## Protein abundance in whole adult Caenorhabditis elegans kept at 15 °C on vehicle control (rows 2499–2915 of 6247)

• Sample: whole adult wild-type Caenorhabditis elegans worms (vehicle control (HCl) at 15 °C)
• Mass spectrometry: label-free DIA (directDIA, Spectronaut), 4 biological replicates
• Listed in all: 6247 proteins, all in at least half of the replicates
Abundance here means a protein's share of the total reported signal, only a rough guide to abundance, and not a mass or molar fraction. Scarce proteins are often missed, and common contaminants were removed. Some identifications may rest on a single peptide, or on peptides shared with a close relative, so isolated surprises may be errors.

Id	Protein	Share (ppm)	Found in
F57B10.5	GOLD domain-containing protein	62	4/4
T19H12.9	glucuronosyltransferase	62	4/4
T28H10.2	ShKT domain-containing protein	62	4/4
gop-3	SAM50-like protein gop-3	62	4/4
homt-1	Alpha N-terminal protein methyltransferase 1	62	4/4
D2013.5	Dynamin-like 120 kDa protein, mitochondrial	62	4/4
K09F5.3	Saposin B-type domain-containing protein	62	4/4
npp-19	Nucleoporin NUP35	62	4/4
Y59A8B.6	Pre-mRNA-processing factor 6	62	4/4
C32H11.4	CUB-like domain-containing protein	62	4/4
B0379.1a		62	4/4
unc-50	Protein unc-50	62	4/4
C28C12.9	Acyl-CoA dehydrogenase family member 9, mitochondrial	62	4/4
F09E5.2	Alpha-1,3\/1,6-mannosyltransferase ALG2	62	4/4
csc-1	Chromosome segregation and cytokinesis defective protein 1	62	4/4
Y105E8B.1p	Tropomyosin	62	4/4
hap-1	Inosine triphosphate pyrophosphatase	62	4/4
hmg-3	FACT complex subunit ssrp1-B	62	4/4
moc-3	Adenylyltransferase and sulfurtransferase MOCS3	62	4/4
T01D3.5	Zinc transporter ZIP9	62	4/4
C24H10.5	EF-hand domain-containing protein	62	4/4
F08F3.7	CYtochrome P450 family	62	4/4
pptr-1	Serine/threonine-protein phosphatase 2A regulatory subunit pptr-1	62	4/4
F15B9.3a	Fatty-acid and retinol-binding protein 1	62	4/4
ZC395.3a		62	4/4
F36H9.4a	TIL domain-containing protein	62	4/4
epi-1	Laminin-like protein epi-1	61	4/4
T23G11.2	Glucosamine 6-phosphate N-acetyltransferase	61	4/4
F23H12.1	V-SNARE coiled-coil homology domain-containing protein	61	4/4
T28H10.3	legumain	61	4/4
F42H10.6	Putative esterase F42H10.6	61	4/4
C14B9.2	Probable protein disulfide-isomerase A4	61	4/4
F54D5.3	NIM-2 protein	61	4/4
F47G9.1	GOLD domain-containing protein	61	4/4
tag-250	Putative protein tag-250	61	4/4
Y105E8A.17b	SANT_DAMP1_like domain-containing protein	61	4/4
exos-1	Exosome complex component CSL4 homolog	61	4/4
Y73B6BL.25	Putative acid phosphatase 7	61	4/4
F48F7.1a	Protein argonaute-2	61	4/4
cra-1	N-terminal acetyltransferase B complex subunit NAA25 homolog	61	4/4
ZK1128.8a	Vacuolar protein sorting-associated protein 29	61	4/4
K01D12.6		61	4/4
elof-1	Transcription elongation factor 1 homolog	61	4/4
F10G2.1	UPF0376 protein F10G2.1	61	4/4
unc-95	LIM domain-containing protein unc-95	61	4/4
C28C12.2		61	4/4
pro-2	Nucleolar complex protein 2 homolog	61	4/4
H06I04.3a	Putative rRNA methyltransferase	61	4/4
ipp-5	Probable type I inositol 1,4,5-trisphosphate 5-phosphatase	61	4/4
T21B6.1	Dystroglycan 1	61	4/4
kmo-1	Kynurenine 3-monooxygenase	61	4/4
ZK792.5	Nucleolar protein 9	61	4/4
sur-6	Serine/threonine-protein phosphatase 2A regulatory subunit sur-6	61	4/4
npp-18	Nucleoporin SEH1	61	4/4
K02F2.3	Splicing factor 3B subunit 3	61	4/4
C42D4.1	SXP\/RAL-2 family protein Ani s 5-like cation-binding domain-containing protein	61	4/4
B0041.2b		61	4/4
Y110A7A.8	U4\/U6 small nuclear ribonucleoprotein Prp31	61	4/4
ZC449.3a	Protein kinase domain-containing protein	61	4/4
Y82E9BR.14	Glycolipid transfer protein domain-containing protein	61	4/4
coa-7	Cytochrome c oxidase assembly factor 7 homolog	61	4/4
unc-89	Muscle M-line assembly protein unc-89	61	4/4
W09D12.1a	Peptidase metallopeptidase domain-containing protein	61	4/4
F35A5.8b	BAR domain-containing protein	61	4/4
K07A1.17		61	4/4
F09B9.2a	Actin-binding lim zn-finger protein limatin involved in axon guidance	61	4/4
tag-131	Neuferricin homolog	60	4/4
F53E10.4a		60	4/4
fgt-1	Facilitated glucose transporter protein 1	60	4/4
Y71G12B.8	RNA helicase	60	4/4
R03G5.5a	Glutathione peroxidase	60	4/4
pgal-1	Probable peptidyl-alpha-hydroxyglycine alpha-amidating lyase pgal-1	60	4/4
B0564.2a	Fe2OG dioxygenase domain-containing protein	60	4/4
Y60A3A.10	Retinol dehydrogenase 13	60	4/4
C53D6.7	Galectin	60	4/4
npl-4.1	Nuclear protein localization protein 4 homolog 1	60	4/4
F49D11.1	WD_REPEATS_REGION domain-containing protein	60	4/4
C10E2.6	Major facilitator superfamily (MFS) profile domain-containing protein	60	4/4
Y58A7A.1b	Copper transport protein	60	4/4
bub-1	Mitotic checkpoint serine/threonine-protein kinase bub-1	60	4/4
C39E9.8b	DUF19 domain-containing protein	60	4/4
ppfr-4	Serine/threonine-protein phosphatase 4 regulatory subunit ppfr-4	60	4/4
Y12A6A.1	TPM domain-containing protein	60	4/4
Y55F3AM.4a	Ubiquitin-like-conjugating enzyme ATG3	60	4/4
Y48E1B.5	Mitochondrial ribosomal protein l37	60	4/4
trpp-3	Trafficking protein particle complex subunit 3 homolog	60	4/4
fzo-1	Transmembrane GTPase fzo-1	60	4/4
Y47D3A.17a	Oxysterol-binding protein	60	4/4
B0024.11	Putative pseudouridine synthase B0024.11	60	4/4
F36H12.1		60	4/4
T20G5.11	DRBM domain-containing protein	60	4/4
T21E8.1a		60	4/4
ZC376.6a		60	4/4
F41G3.14	Exoribonuclease phosphorolytic domain-containing protein	60	4/4
ZK337.1a		60	4/4
C25H3.9	NADH dehydrogenase [ubiquinone] 1 beta subcomplex subunit 5, mitochondrial	60	4/4
K08C7.5	Flavin-containing monooxygenase	60	4/4
F08F1.4	C6 domain-containing protein	60	4/4
acsd-1	2-amino-3-carboxymuconate-6-semialdehyde decarboxylase	60	4/4
lcmt-1	Leucine carboxyl methyltransferase 1	60	4/4
smu-1	Smu-1 suppressor of mec-8 and unc-52 protein	59	4/4
Y54G11A.1	PKD_channel domain-containing protein	59	4/4
mrps-16	Small ribosomal subunit protein bS16m	59	4/4
C01G5.5	NADP-dependent oxidoreductase domain-containing protein	59	4/4
C25H3.7a	GST_C_6 domain-containing protein	59	4/4
F57B9.7a	Leucine-rich repeat flightless-interacting protein 2	59	4/4
Y39B6A.10		59	4/4
C14C10.5a	Proteasome activator complex subunit 4	59	4/4
Y73F8A.26a		59	4/4
Y71H2B.10	AP complex subunit beta	59	4/4
H14E04.2a	Nucleoside phosphorylase domain-containing protein	59	4/4
C24F3.4a	Glutamine-dependent NAD(+) synthetase	59	4/4
W03B1.4a	serine--tRNA ligase	59	4/4
dbr-1	Lariat debranching enzyme	59	4/4
C35D10.10	Thioredoxin-related transmembrane protein 2 homolog	59	4/4
C32F10.1a	Oxysterol-binding protein	59	4/4
T01G1.3	WD_REPEATS_REGION domain-containing protein	59	4/4
Y65B4A.8	Cytidyltransferase-like domain-containing protein	59	4/4
cgp-1	GTP-binding protein cgp-1	59	4/4
R10E4.2a	RRM domain-containing protein	59	4/4
C36B1.1a	Fibronectin type-III domain-containing protein	59	4/4
sptl-2	Serine palmitoyltransferase 2	59	4/4
D2013.6	GRAM domain-containing protein	59	4/4
snrp-200	U5 small nuclear ribonucleoprotein 200 kDa helicase	59	4/4
F28H1.4a	MARVEL domain-containing protein	59	4/4
JC8.2	WD_REPEATS_REGION domain-containing protein	59	4/4
ZK632.12	Uncharacterized protein ZK632.12	59	4/4
C49G7.3	ShKT domain-containing protein	59	4/4
mac-1	Protein mac-1	59	4/4
ipla-1	Intracellular phospholipase A1	59	4/4
Y113G7B.23a	SWI\/SNF complex subunit SMARCC2	59	4/4
daf-18	Phosphatidylinositol 3,4,5-trisphosphate 3-phosphatase and dual-specificity protein phosphatase daf-18	59	4/4
T08A11.2	Splicing factor 3B subunit 1 domain-containing protein	59	4/4
R05H10.3a	Dot\/Icm T4SS effector	59	4/4
Y14H12B.1a	C2H2-type domain-containing protein	59	4/4
lon-8	Protein lon-8	59	4/4
R06A4.4a	Importin N-terminal domain-containing protein	59	4/4
T20G5.14	Cytochrome c oxidase assembly factor 3	58	4/4
T19B4.2	RanBP2-type domain-containing protein	58	4/4
C24F3.1b	Translocating chain-associated membrane protein	58	4/4
cdc-37	Probable Hsp90 co-chaperone cdc37	58	4/4
C08F8.3a		58	4/4
chat-1	CDC50 family protein chat-1	58	4/4
R144.4b	WH2 domain-containing protein	58	4/4
emb-9	Collagen alpha-1(IV) chain	58	4/4
C55A6.3	DeHydrogenases, Short chain	58	4/4
C34G6.2	ShKT domain-containing protein	58	4/4
Y87G2A.8b	Glucose-6-phosphate isomerase	58	4/4
Y55F3BL.1	Large ribosomal subunit protein mL46	58	4/4
rpb-10	DNA-directed RNA polymerases I, II, and III subunit RPABC5	58	4/4
C50F7.10	Glycoside hydrolase family 1 protein	58	4/4
F42A8.1	Uncharacterized protein F42A8.1	58	4/4
F25B4.8a	CENP-V\/GFA domain-containing protein	58	4/4
acox-1.5	Probable acyl-coenzyme A oxidase acox-1.5	58	4/4
C06E1.9	Uncharacterized protein C06E1.9	58	4/4
Y54G11A.9	FeS cluster biogenesis domain-containing protein	58	4/4
F53F10.5	Nsp1_C domain-containing protein	58	4/4
ooc-5	Torsin-like protein	58	4/4
msi-1	RNA-binding protein Musashi homolog 1	58	4/4
K08D10.4	RRM domain-containing protein	58	4/4
F29G6.3b	ZM domain-containing protein	58	4/4
C52A10.1	Carboxylic ester hydrolase	58	4/4
M142.8	Protein-lysine N-methyltransferase M142.8	58	4/4
T02H6.1b	WD_REPEATS_REGION domain-containing protein	58	4/4
csn-5	COP9 signalosome complex subunit 5	58	4/4
hlb-1	Liprin-beta homolog	58	4/4
haly-1	Histidine ammonia-lyase	58	4/4
R74.7	Putative tRNA (cytidine(32)/guanosine(34)-2'-O)-methyltransferase	58	4/4
Y41C4A.16	Nematode cuticle collagen N-terminal domain-containing protein	58	4/4
F11A10.2	Matrin-type domain-containing protein	58	4/4
ZK632.14	DNA\/RNA-binding protein Alba-like domain-containing protein	58	4/4
mrpl-24	Large ribosomal subunit protein uL24m	58	4/4
mrpl-18	Large ribosomal subunit protein uL18m	58	4/4
skat-1	Probable amino acid transporter skat-1	58	4/4
mdt-6	Mediator of RNA polymerase II transcription subunit 6	58	4/4
H32C10.2a	Ras-associating domain-containing protein	58	4/4
T22B11.4c	Protein kinase domain-containing protein	58	4/4
Y50D4A.2a	Guided entry of tail-anchored proteins factor 1	58	4/4
Y48G1A.5a	Exportin-2	58	4/4
K10C3.5a	Tr-type G domain-containing protein	58	4/4
glc-1	Glutamate-gated chloride channel alpha	58	4/4
F30A10.6	SAC domain-containing protein	58	4/4
atz-1	Protein atz-1	58	4/4
T26G10.1	Putative ATP-dependent RNA helicase T26G10.1	58	4/4
F40F8.11a	NADAR domain-containing protein	58	4/4
F01D5.3	ShKT domain-containing protein	58	4/4
Y49E10.18	Fungal lipase-like domain-containing protein	57	4/4
R05D11.8	DFDF domain-containing protein	57	4/4
gly-5	Polypeptide N-acetylgalactosaminyltransferase 5	57	4/4
K02F3.9	DUF148 domain-containing protein	57	4/4
F26F12.1	Nematode cuticle collagen N-terminal domain-containing protein	57	4/4
C18D11.4a	RRM domain-containing protein	57	4/4
C17G10.2	Cns1\/TTC4 wheel domain-containing protein	57	4/4
F58A6.1	Delta(3,5)-Delta(2,4)-dienoyl-CoA isomerase, mitochondrial	57	4/4
Y73B6BL.38	PUM-HD domain-containing protein	57	4/4
Y54G2A.75	Thioredoxin-like protein	57	4/4
lig-1	DNA ligase 1	57	4/4
npp-5	Nuclear pore complex protein 5	57	4/4
C49H3.5d	CCR4-NOT transcription complex subunit 4	57	4/4
ceeh-2	Epoxide hydrolase 2	57	4/4
T23F6.4a	RRM domain-containing protein	57	4/4
F30H5.1	UNC-45\/Cro1\/She4 central domain-containing protein	57	4/4
kgb-1	GLH-binding kinase 1	57	4/4
usip-1	U6 snRNA-specific terminal uridylyltransferase	57	4/4
mtr-4	mRNA transport homolog 4	57	4/4
Y46G5A.19a	PABS domain-containing protein	57	4/4
C26E6.3	CCR4-NOT transcription complex subunit 9	57	4/4
F48A11.4a	F-box associated domain-containing protein	57	4/4
unc-94	Tropomodulin	57	4/4
ZK1127.4	Protein BCCIP homolog	57	4/4
F47B10.5		57	3/4
R08B4.3	Protein yippee-like	57	4/4
Y54E10A.12a	PH domain-containing protein	57	4/4
hpl-2	Chromobox protein homolog hpl-2	57	4/4
mat-3	Cell division cycle protein 23 homolog	57	4/4
B0238.11	HMG box domain-containing protein	57	4/4
gbas-1	G-protein alpha subunit activating protein gbas-1	57	4/4
fut-3	Alpha-(1,3)-fucosyltransferase fut-3	57	4/4
F36A2.3	Malate dehydrogenase	57	4/4
Y54E5A.6	DRBM domain-containing protein	57	4/4
egal-1	Egalitarian protein homolog	57	4/4
F49D11.9a	Glycolipid transfer protein domain-containing protein	57	4/4
T09B4.10	U-box domain-containing protein	57	4/4
F19F10.12	Beta-Casp domain-containing protein	57	4/4
C40H1.7a	Fungal lipase-like domain-containing protein	57	4/4
Y54E2A.4a	Activating signal cointegrator 1 complex subunit 3	57	4/4
sid-2	Systemic RNA interference defective protein 2	57	4/4
dig-1	Mesocentin	57	4/4
ZC477.5	RNase NYN domain-containing protein	57	4/4
H17B01.4a	ER membrane protein complex subunit 1	56	4/4
metr-1	Probable methionine synthase	56	4/4
F48D6.4a	28S ribosomal protein S36, mitochondrial	56	4/4
B0495.9	Uncharacterized protein B0495.9	56	4/4
syx-5	Putative syntaxin-5	56	4/4
ZK1128.1	Protein arginine methyltransferase NDUFAF7 homolog, mitochondrial	56	4/4
Y56A3A.32a	Pyr_redox_2 domain-containing protein	56	4/4
cor-1	Coronin-like protein cor-1	56	4/4
Y53C12A.10	tRNA-uridine aminocarboxypropyltransferase	56	4/4
T28A11.21	F-box domain-containing protein	56	4/4
Y105E8A.2	MRH domain-containing protein	56	4/4
pri-2	DNA primase large subunit	56	4/4
Y48B6A.13	Diphosphomevalonate decarboxylase	56	4/4
prmt-7	Protein arginine N-methyltransferase 7	56	4/4
mtx-1	Metaxin-1 homolog	56	4/4
gcy-17	Receptor-type guanylate cyclase gcy-17	56	3/4
hsp-16.41	Heat shock protein Hsp-16.41	56	4/4
egg-6	Leucine-rich repeat-containing protein egg-6	56	4/4
F31D4.1	Exoribonuclease phosphorolytic domain-containing protein	56	4/4
F45H10.4	MARVEL domain-containing protein	56	4/4
Y59A8B.10a	K Homology domain-containing protein	56	4/4
isw-1	Chromatin-remodeling complex ATPase chain isw-1	56	4/4
T07C4.9a	Annexin	56	4/4
C55A6.4	DeHydrogenases, Short chain	56	4/4
K11D12.2		56	3/4
Y92H12BR.2	Chromatin target of PRMT1 protein C-terminal domain-containing protein	56	4/4
F32A5.2a	ShKT domain-containing protein	56	4/4
Y71H2AM.1	N(6)-L-threonylcarbamoyladenine synthase	56	4/4
C05D9.1	PX domain-containing protein	56	4/4
Y67D8C.5b	HECT-type E3 ubiquitin transferase	56	4/4
fitm-2	Acyl-coenzyme A diphosphatase FITM2	56	4/4
Y37E11AL.7a	Methionine aminopeptidase	56	4/4
K08E3.10	EF-hand domain-containing protein	56	4/4
E01A2.5a	Diphthine--ammonia ligase	56	4/4
Y106G6H.1	Saposin B-type domain-containing protein	56	4/4
R06B9.4	Arrestin C-terminal-like domain-containing protein	56	4/4
F57C12.5b	Multidrug resistance-associated protein 1	56	4/4
pept-1	Peptide transporter family 1	56	4/4
Y55F3AR.1		56	4/4
gtf-2H2C	General transcription factor IIH subunit 2	56	4/4
T13F2.2	Putative RNA polymerase II transcriptional coactivator	56	4/4
F33H2.2	Protein FAM91A1	56	4/4
T19C3.3	Uncharacterized protein T19C3.3	56	4/4
T08A9.11b	Transthyretin-like family protein	56	4/4
F58H1.1	Alpha-mannosidase	56	4/4
M01F1.4a	Transmembrane protein 245	56	4/4
F55A12.4a	17-beta-hydroxysteroid dehydrogenase type 6	56	4/4
D2085.3	eIF-2B GDP-GTP exchange factor subunit epsilon	56	4/4
T04A8.8	Rad60\/SUMO-like domain-containing protein	56	4/4
F21D5.8	Small ribosomal subunit protein mS33	56	4/4
zig-1	Zwei Ig domain protein zig-1	56	4/4
ZK973.2	Chromo domain-containing protein	56	4/4
F11G11.7	J domain-containing protein	56	4/4
ttr-5	Transthyretin-like protein 5	56	4/4
Y43F8B.11	DUF19 domain-containing protein	56	4/4
C31H5.6a	BAAT\/acyl-CoA thioester hydrolase protein	56	4/4
ptps-1	Putative 6-pyruvoyl tetrahydrobiopterin synthase	56	4/4
T07C4.3a	ANK_REP_REGION domain-containing protein	56	4/4
F44B9.5	Lipid droplet-regulating VLDL assembly factor AUP1 homolog	56	4/4
T23B5.4b	Prokaryotic-type class I peptide chain release factors domain-containing protein	56	4/4
F40F12.7	histone acetyltransferase	56	4/4
C16C4.4b	MATH domain-containing protein	55	4/4
nekl-3	Serine/threonine-protein kinase nekl-3	55	4/4
T14G10.7	GPI transamidase component PIG-S	55	4/4
vps-33.1	Vacuolar protein sorting-associated protein 33A	55	4/4
F55A12.7	MHD domain-containing protein	55	4/4
cogc-8	Conserved oligomeric Golgi complex subunit 8	55	4/4
mex-6	Zinc finger protein mex-6	55	4/4
phy-2	Prolyl 4-hydroxylase subunit alpha-2	55	4/4
cls-2	Protein CLASP-2	55	4/4
tbg-1	Tubulin gamma chain	55	4/4
mrpl-51	Large ribosomal subunit protein mL51	55	4/4
Y82E9BR.18	Nuclear export mediator factor NEMF	55	4/4
csn-2	COP9 signalosome complex subunit 2	55	4/4
C09G9.2a	WD_REPEATS_REGION domain-containing protein	55	4/4
C15B12.1	Putative sarcosine oxidase	55	4/4
ife-4	Eukaryotic translation initiation factor 4E-4	55	4/4
exc-4	Chloride intracellular channel exc-4	55	4/4
C27A7.5e	asparaginase	55	4/4
mei-2	Meiotic spindle formation protein 2	55	3/4
F10B5.8	Integrator complex subunit 11	55	4/4
atg-4.1	Cysteine protease atg-4.1	55	4/4
Y41D4B.19b	Nucleoporin_N domain-containing protein	55	4/4
aak-2	5'-AMP-activated protein kinase catalytic subunit alpha-2	55	4/4
ZK470.2a		55	3/4
mek-2	Dual specificity mitogen-activated protein kinase kinase mek-2	55	4/4
Y37A1B.17a	SH3 domain-containing GRB2-like protein	55	4/4
F54A3.2	TOG domain-containing protein	55	4/4
psf-2	Probable DNA replication complex GINS protein PSF2	55	4/4
moa-2	Protein moa-2	55	4/4
paf-2	Platelet-activating factor acetylhydrolase homolog 2	55	4/4
Y23H5B.5	U3 small nucleolar RNA-associated protein 15 homolog	55	4/4
M01E11.4c	DUF1080 domain-containing protein	55	4/4
C07G1.5	Hepatocyte growth factor-regulated tyrosine kinase substrate	55	4/4
Y66D12A.10	MITD1 C-terminal phospholipase D-like domain-containing protein	55	4/4
T13H5.2b	CRAL-TRIO domain-containing protein	55	4/4
cdk-9	Probable cyclin-dependent kinase 9	55	4/4
cnnm-1	Metal transporter cnnm-1	55	4/4
Y63D3A.6b	J domain-containing protein	55	4/4
btb-14	BTB/POZ domain-containing protein Y57A10B.3	55	4/4
znf-593	Zinc finger protein 593 homolog	55	4/4
uba-2	SUMO-activating enzyme subunit uba-2	55	4/4
bud-31	Protein BUD31 homolog	55	4/4
Y116F11B.3		55	4/4
Y37E3.16	Solute carrier family 40 member	55	4/4
R74.4a	J domain-containing protein	55	4/4
nft-1	Nitrilase and fragile histidine triad fusion protein NitFhit	55	4/4
hpo-40	Hypersensitive to pore-forming toxin protein 40	55	4/4
F02E9.10c	WD_REPEATS_REGION domain-containing protein	55	4/4
csn-1	COP9 signalosome complex subunit 1	55	4/4
Y39B6A.1	Histidine-rich glycoprotein-like	55	4/4
Y111B2A.2	Mitochondrial cytochrome c oxidase subunit VIc\/VIIs domain-containing protein	55	4/4
K07H8.2a	SLC41A\/MgtE integral membrane domain-containing protein	55	4/4
rod-1	Kinetochore-associated protein rod-1	55	4/4
unc-98	Zinc finger protein unc-98	55	4/4
C33H5.7	WD_REPEATS_REGION domain-containing protein	55	4/4
F10E7.6		55	4/4
F13C5.6b	CRE-UNC-96 protein	55	4/4
C24H11.5b	Gem-associated protein 7	54	4/4
C35D10.17	COX assembly mitochondrial protein 2 homolog	54	4/4
Y57G11C.43	Chromatin associated protein KTI12	54	4/4
T01B7.5a	Sas10 C-terminal domain-containing protein	54	4/4
T27A3.7	Phorbol-ester\/DAG-type domain-containing protein	54	4/4
mrps-25	Small ribosomal subunit protein mS25	54	4/4
bud-13	BUD13 homolog	54	4/4
C26F1.7a	HIT domain-containing protein	54	4/4
C35A5.8	Exportin-7	54	4/4
F32D1.9a	Pre-mRNA 3'-end-processing factor FIP1	54	4/4
C18F10.7a	ANK_REP_REGION domain-containing protein	54	4/4
gba-1	Putative glucosylceramidase 1	54	4/4
R09F10.8	DOMON domain-containing protein	54	4/4
C24G6.1	Biogenesis of lysosome-related organelles complex 1 subunit 1	54	4/4
Y54H5A.2	Protein HGH1 homolog	54	4/4
rsp-5	Probable splicing factor, arginine/serine-rich 5	54	4/4
R166.3	Uncharacterized protein R166.3	54	4/4
scc-3	Cohesin subunit scc-3	54	4/4
pfas-1	Probable phosphoribosylformylglycinamidine synthase	54	4/4
K05B2.5a	Major facilitator superfamily (MFS) profile domain-containing protein	54	4/4
F15B10.3a	BTB domain-containing protein	54	4/4
R07H5.3a	NADH dehydrogenase [ubiquinone] 1 alpha subcomplex assembly factor 3	54	4/4
D1086.1	DUF19 domain-containing protein	54	4/4
ZK6.10a	IgGFc_binding domain-containing protein	54	4/4
R17.2	Endonuclease\/exonuclease\/phosphatase domain-containing protein	54	4/4
H19M22.2b	Fibronectin type-III domain-containing protein	54	4/4
R05D3.9/R05D3.10	Uncharacterized protein R05D3.9	54	4/4
W06B4.2	N-acetyl-D-glucosamine kinase	54	4/4
Y54E10BR.4a	RNA-binding protein NOB1	54	4/4
K09A9.2	Ras-related protein Rab-14	54	4/4
R08E3.3a	Coiled-coil domain-containing protein 22 homolog	54	4/4
F25B5.3	Putative cytosolic 5'-nucleotidase 3	54	4/4
C35D10.6	NADP-dependent oxidoreductase domain-containing protein	54	4/4
C06G1.4		54	4/4
lbp-4	Fatty acid-binding protein homolog 4	54	4/4
Y38F2AR.12a	5-oxoprolinase	54	4/4
snet-1	Protein snet-1	54	4/4
F57A8.2b	Protein YIF1	54	4/4
Y71F9AL.12a	Increased recombination centers protein 6	54	4/4
trxr-1	Thioredoxin reductase 1	54	4/4
D2030.6	Piwi-like protein 1	54	4/4
K11D9.1a	Kinesin-like protein	54	4/4
gpx-1	Glutathione peroxidase 1	54	4/4
syp-4	Synaptonemal complex protein 4	54	4/4
R02D3.4a	Protein asunder	54	4/4
efk-1	Eukaryotic elongation factor 2 kinase	54	4/4
R05C11.3	Calcium-transporting ATPase	54	4/4
F36D4.2	Trafficking protein particle complex subunit	54	4/4
rnp-1	RNA-binding protein rnp-1	54	4/4
ZC443.6	UDP-glucuronosyltransferase	54	4/4
F01G12.2b		54	4/4
Y105C5B.15a	Purple acid phosphatase	54	4/4
Y46G5A.2	Heme O synthase	53	4/4
C08A9.10	DUF19 domain-containing protein	53	4/4
F14B4.2a	Phosphotransferase	53	4/4
emb-5	Suppressor of Ty 6 homolog	53	4/4
T26E3.4	RWD domain-containing protein	53	4/4
F55F8.2a	ATP-dependent RNA helicase	53	4/4
F58F9.3b	Restriction endonuclease	53	4/4
B0564.7a	RAP domain-containing protein	53	4/4
C36C5.5	DUF19 domain-containing protein	53	4/4
H29C22.1		53	4/4
Y71H2AM.20a	Serine\/threonine-protein phosphatase 2A activator	53	4/4
F37A4.1	Uncharacterized protein F37A4.1	53	4/4
F10E7.8b	DUF3402 domain-containing protein	53	3/4
C47E8.4	Protein FAM50 homolog	53	4/4
unc-18	Acetylcholine regulator unc-18	53	4/4
F56A3.3a		53	4/4
C52G5.2	THAP4-like heme-binding beta-barrel domain-containing protein	53	4/4
Y82E9BR.16a	Major facilitator superfamily (MFS) profile domain-containing protein	53	4/4